# JMJ22 – Arginine-specific demethylase JMJ22 in Arabidopsis thaliana [Q67XX3]

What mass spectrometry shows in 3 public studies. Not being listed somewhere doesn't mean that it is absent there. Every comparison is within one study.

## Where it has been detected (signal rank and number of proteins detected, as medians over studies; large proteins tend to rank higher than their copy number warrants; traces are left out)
* mature pollen — #2300 of 3700 (1 study)

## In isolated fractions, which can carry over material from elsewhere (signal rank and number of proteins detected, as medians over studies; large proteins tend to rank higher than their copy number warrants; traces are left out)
* cell suspension culture, soluble fraction — #1700 of 6000 (1 study)

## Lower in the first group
* carbon starvation vs control with carbon — Arabidopsis thaliana Col-0 plants — 1.8× (n=4)